Gallus gallus A0A1D5P471, Polyhomeotic homolog 2

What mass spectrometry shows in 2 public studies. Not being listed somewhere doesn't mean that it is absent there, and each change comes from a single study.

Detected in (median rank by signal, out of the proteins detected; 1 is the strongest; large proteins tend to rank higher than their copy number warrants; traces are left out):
- midbrain — rank 1900 of 5800 (1 study)
- chondrogenic micromass culture — rank 3600 of 5900 (1 study)

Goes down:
- day 15 vs day 1 of chondrogenic culture [chondrogenic micromass cultures from chicken embryonic limb bud chondroprogenitor cells]: quantified only in Day 1 (n=3)